## Ile-Arg

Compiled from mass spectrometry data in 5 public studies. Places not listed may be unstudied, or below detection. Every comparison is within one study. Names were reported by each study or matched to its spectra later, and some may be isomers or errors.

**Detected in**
* jejunum lumen (Homo sapiens) [1 study]
* A549 cells (Homo sapiens) [1 study]
* A549 cells (Homo sapiens with Rickettsia parkeri) [1 study]
* cecal contents (Mus musculus) [1 study]
* cecal contents (Mus musculus with Eggerthella lenta) [1 study]
* large intestine contents (Mus musculus) [1 study]
* large intestine contents (Mus musculus with Eggerthella lenta) [1 study]
* small intestine contents (Mus musculus) [1 study]
* small intestine contents (Mus musculus with Eggerthella lenta) [1 study]
* cultured cells (Trypanosoma brucei brucei) [1 study]
* small intestine lumen (microbial community with Homo sapiens) [1 study]
* stool (microbial community with Homo sapiens) [1 study]

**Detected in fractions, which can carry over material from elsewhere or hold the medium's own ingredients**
* cultured cells, culture medium (Eggerthella lenta) [1 study]

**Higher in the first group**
* MIPS15 (1 µM, 5 h) vs DMSO — cultured bloodstream-form Trypanosoma brucei brucei strain 427 cells — 5.1x (n=4)

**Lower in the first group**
* AB8n2 culture vs uninoculated medium, both with 0 mM acetate at 50 h — culture supernatant of Eggerthella lenta in defined EDM1 medium — 1.9x (n=3)
* 10 mM acetate vs 0 mM acetate in DSM 2243 cultures at 50 h — culture supernatant of Eggerthella lenta in defined EDM1 medium — 1.8x (n=3)
* DSM 2243 culture vs uninoculated medium, both with 1 mM acetate at 50 h — culture supernatant of Eggerthella lenta in defined EDM1 medium — 8.4x (n=3)
* Valencia culture vs uninoculated medium, both with 1 mM acetate at 50 h — culture supernatant of Eggerthella lenta in defined EDM1 medium — 6.6x (n=3); this study has 3 more such comparisons